Arabidopsis thaliana AP-2 complex subunit mu (AP2M)

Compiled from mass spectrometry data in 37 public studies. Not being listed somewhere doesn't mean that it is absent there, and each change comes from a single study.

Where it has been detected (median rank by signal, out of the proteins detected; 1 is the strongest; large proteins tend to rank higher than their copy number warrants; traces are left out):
leaf trichomes — rank 540 of 940 (1 study)
root — rank 1500 of 5700 (6 studies, 660 to 2000)
dry seed — rank 1100 of 2800 (1 study)
cultured cells — rank 1400 of 3500 (3 studies, 1400 to 1700)
seed — rank 2100 of 7800 (1 study)
cell suspension culture — rank 1800 of 4800 (1 study)
leaf epidermis — rank 1600 of 3700 (1 study)
shoot — rank 2000 of 5200 (4 studies, 1700 to 2500)
seedling — rank 2100 of 4900 (11 studies, middle half 1600 to 2700)
leaf epidermis (Arabidopsis thaliana with Fusarium graminearum) — rank 2000 of 3600 (1 study)
leaf — rank 2100 of 3200 (4 studies, 1700 to 2200)
whole plant — rank 3000 of 4800 (4 studies, 1900 to 6800)

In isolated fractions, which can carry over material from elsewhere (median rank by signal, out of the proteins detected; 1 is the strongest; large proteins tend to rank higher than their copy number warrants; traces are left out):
cultured cells, clathrin-coated vesicles — rank 29 of 3400 (1 study)
seed, polysomes — rank 1600 of 5300 (1 study)

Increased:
imbibed (48 h) vs after-ripened seeds, monosomal fraction, in seeds of Arabidopsis thaliana accession Cvi-0: 1.8x (n=3)

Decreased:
pNHP2 line vs wild type, in leaves of 28-day-old Arabidopsis thaliana plants: 1.5x (n=3)
carbon starvation vs control with carbon, in Arabidopsis thaliana Col-0 plants: 2.8x (n=4)
carbon starvation vs control with carbon, in atg7 knockout, in Arabidopsis thaliana plants: 2.3x (n=4)
nitrogen starvation vs control with nitrogen, in atg7 knockout, in Arabidopsis thaliana plants: 1.6x (n=4)
carbon starvation vs control with carbon, in atg8 nine-gene mutant, in Arabidopsis thaliana plants: 2.3x (n=4)
nitrogen starvation vs control with nitrogen, in atg8 nine-gene mutant, in Arabidopsis thaliana plants: 1.6x (n=4)

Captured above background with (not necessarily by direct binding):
TML-GFP pull-down vs Col-0 control pull-down, in anti-GFP pull-downs from 5-day-old Arabidopsis thaliana seedlings: 12x (n=3)
TML-AP-2μ-linker-GFP pull-down vs Col-0 control pull-down, in anti-GFP pull-downs from 5-day-old Arabidopsis thaliana seedlings: 5.7x (n=3)

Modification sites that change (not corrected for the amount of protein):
K43 ubiquitination (K-ε-GG) (O23140): dexamethasone (10 µM, 6 h, VND7 induction) vs mock, in VND7-VP16-GR line, in 10-day-old Arabidopsis thaliana seedlings: 4.1x higher (n=4)